Globin domain-containing protein (PA14_12550), Pseudomonas aeruginosa

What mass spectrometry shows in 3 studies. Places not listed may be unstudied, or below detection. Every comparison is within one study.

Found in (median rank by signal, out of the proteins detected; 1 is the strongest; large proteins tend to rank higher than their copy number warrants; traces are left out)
pellicle biofilm	#870 of 1800 (1 study)

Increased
nutrient-replete growth vs 48 h nitrogen starvation, in Pseudomonas aeruginosa UCBPP-PA14 cells in MOPS minimal medium: 2.9-fold (n=4)
3 h vs 1 h of growth, in Pseudomonas aeruginosa PA14 liquid cultures: 3.1-fold (n=4)